# SF2 – LD40489p, Drosophila melanogaster [Q9V3W7]

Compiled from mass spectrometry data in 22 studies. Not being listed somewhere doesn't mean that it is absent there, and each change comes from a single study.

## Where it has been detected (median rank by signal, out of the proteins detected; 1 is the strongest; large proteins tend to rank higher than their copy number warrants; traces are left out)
• prepupa	rank 520 of 6900 (1 study)
• testis	rank 610 of 5700 (1 study)
• S2 cells (Drosophila melanogaster with Cricket paralysis virus)	rank 370 of 1400 (1 study)
• S2 cells	rank 380 of 1400 (1 study)
• S2R+ cells	rank 700 of 4200 (1 study)
• head	rank 930 of 5300 (3 studies, 660 to 1000)
• larva	rank 1000 of 5100 (2 studies, 840 to 1200)
• whole body	rank 1100 of 4900 (2 studies, 1000 to 1200)
• embryo	rank 750 of 1600 (1 study)
• male accessory gland	rank 850 of 1500 (1 study)
• flight muscle	rank 1100 of 2200 (1 study)
• midgut	rank 1500 of 2400 (1 study)

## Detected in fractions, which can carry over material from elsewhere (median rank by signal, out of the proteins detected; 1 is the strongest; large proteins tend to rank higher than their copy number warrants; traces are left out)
• L2-4 cells, final pellet	rank 61 of 3300 (1 study)
• embryo, nucleus	rank 97 of 3600 (1 study)
• L2-4 cells, chromatin	rank 280 of 3400 (1 study)
• L2-4 cells, membranes	rank 330 of 3900 (1 study)
• L2-4 cells, soluble nuclear extract	rank 360 of 3800 (1 study)
• Kc167 cells, nucleus	rank 460 of 3600 (1 study)
• L2-4 cells, cytoplasm	rank 500 of 3300 (1 study)
• brain, mitochondria	rank 430 of 2000 (1 study)
• S2 cells, lipid droplets	rank 780 of 4100 (1 study)

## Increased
• salm knockdown vs wild type, in indirect flight muscles of adult Drosophila melanogaster: 1.4-fold (n=2)

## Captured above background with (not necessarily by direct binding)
• catalytic-dead FLAG-HA-dSetDB1 pull-down vs control pull-down, in anti-FLAG pull-downs from nuclear extracts of Drosophila melanogaster early embryos: 2.1-fold (n=3)
• Hrp48-GFP pull-down vs GFP alone, in anti-GFP pull-downs from ovaries of transgenic Drosophila melanogaster flies: 21-fold (n=3)
• Vasa-GFP pull-down vs GFP alone, in anti-GFP pull-downs from ovaries of transgenic Drosophila melanogaster flies: 83-fold (n=3)
• SmD3::HA pull-down vs no-tag control, in anti-HA pull-downs from wing imaginal discs of third-instar Drosophila melanogaster larvae: 4.6-fold (n=4)

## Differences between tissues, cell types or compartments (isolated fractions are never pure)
• jump muscle vs flight muscle, in Drosophila melanogaster: 1.5-fold higher (n=2)